**CST6, ATF/CREB activator 2 in Saccharomyces cerevisiae**

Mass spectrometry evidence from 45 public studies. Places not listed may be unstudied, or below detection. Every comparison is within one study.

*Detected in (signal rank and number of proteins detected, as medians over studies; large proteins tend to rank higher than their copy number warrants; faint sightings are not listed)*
- colonies [no. 1300 of 2500 (1 study)]
- cultured cells [no. 1800 of 3700 (36 studies, middle half 1500 to 2300)]

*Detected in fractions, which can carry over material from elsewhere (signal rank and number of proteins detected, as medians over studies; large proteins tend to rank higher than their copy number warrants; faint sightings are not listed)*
- cultured cells, chromatin [no. 390 of 4300 (2 studies, 340 to 440)]
- cultured cells, vacuoles [no. 550 of 2000 (1 study)]

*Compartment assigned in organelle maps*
- nucleus [yeast cells]

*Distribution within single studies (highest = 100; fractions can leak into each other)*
- fractions of cultured cells: 30 kDa filter retentate 100, 50 kDa filter retentate 37, 100 kDa filter retentate 32

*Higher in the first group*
- 37 °C for 60 min vs 25 °C, wild type — Saccharomyces cerevisiae cells — 3.9x (n=3)
- 2 ug/ml tunicamycin (3 h) vs untreated — whole-cell homogenate of Saccharomyces cerevisiae (strain SSY122) cells grown in SCD medium — 1.7x (n=3)

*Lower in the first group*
- Zeocin vs untreated, in wild-type cells — chromatin fraction of alpha-factor G1-arrested Saccharomyces cerevisiae cells — 2.6x (n=3)
- Hsf1 depletion with Msn2/Msn4 deletion vs wild type, at 37 °C for 60 min — Saccharomyces cerevisiae cells — 2.4x (n=3)

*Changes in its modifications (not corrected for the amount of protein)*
- S135 phosphorylation (P40535): nitrogen starvation vs exponential growth, wild type — Saccharomyces cerevisiae wild-type cells grown in synthetic dextrose complete medium — 1.5x higher (n=6)
- S179 phosphorylation (P40535): starvation vs exponential growth — Saccharomyces cerevisiae BY4741 cells — 7.3x higher (n=2)
- S309 phosphorylation (P40535): nitrogen starvation vs exponential growth, wild type — Saccharomyces cerevisiae wild-type cells grown in synthetic dextrose complete medium — 1.8x lower (n=6)
- S344 phosphorylation (P40535): nitrogen starvation vs exponential growth, wild type — Saccharomyces cerevisiae wild-type cells grown in synthetic dextrose complete medium — 2.9x lower (n=6)
- S396 phosphorylation (P40535): rapamycin for 1 h vs untreated, in npr1 deletion cells — Saccharomyces cerevisiae cells grown in synthetic dextrose complete medium — 1.5x higher (n=3)
- S396 phosphorylation (P40535): 8 days of starvation vs exponential growth, both untreated — Saccharomyces cerevisiae cells grown in SD medium — 3x higher (n=3)
- S396 phosphorylation (P40535): starvation vs exponential growth — Saccharomyces cerevisiae BY4741 cells — 11x higher (n=2)
- S407 phosphorylation (P40535): rapamycin for 1 h vs untreated, in npr1 deletion cells — Saccharomyces cerevisiae cells grown in synthetic dextrose complete medium — 1.5x higher (n=3)
- S407 phosphorylation (P40535): nitrogen starvation vs exponential growth, wild type — Saccharomyces cerevisiae wild-type cells grown in synthetic dextrose complete medium — 4.8x lower (n=6)
- S407 phosphorylation (P40535): starvation vs exponential growth — Saccharomyces cerevisiae BY4741 cells — 42x higher (n=2)
- S519 phosphorylation (P40535): nitrogen starvation vs exponential growth, wild type — Saccharomyces cerevisiae wild-type cells grown in synthetic dextrose complete medium — 1.6x lower (n=6)
- S557 phosphorylation (P40535): starvation vs exponential growth — Saccharomyces cerevisiae BY4741 cells — 3.1x lower (n=2)
- S61 phosphorylation (P40535): starvation vs exponential growth — Saccharomyces cerevisiae BY4741 cells — 2.4x higher (n=2)
- T401 phosphorylation (P40535): nocodazole mitotic arrest (90 min) vs early S-phase (30 min) after release from G1 — W303 Saccharomyces cerevisiae cells synchronized in G1 with alpha factor and released — 1.4x higher (n=3)
- T401 phosphorylation (P40535): starvation vs exponential growth — Saccharomyces cerevisiae BY4741 cells — 19x higher (n=2)
- T92 phosphorylation (P40535): rapamycin for 1 h vs untreated, in npr1 deletion cells — Saccharomyces cerevisiae cells grown in synthetic dextrose complete medium — 2x higher (n=3)
- T92 phosphorylation (P40535): 8 days of starvation vs exponential growth, both untreated — Saccharomyces cerevisiae cells grown in SD medium — quantified only in day 8 untreated (n=3)
- T92 phosphorylation (P40535): heat shock vs exponential growth, both untreated — Saccharomyces cerevisiae cells grown in SD medium — quantified only in heat shock untreated (n=3)
- T92 phosphorylation (P40535): nitrogen starvation vs exponential growth, wild type — Saccharomyces cerevisiae wild-type cells grown in synthetic dextrose complete medium — 2.3x higher (n=6)
- T92 phosphorylation (P40535): starvation vs exponential growth — Saccharomyces cerevisiae BY4741 cells — 7.6x higher (n=2)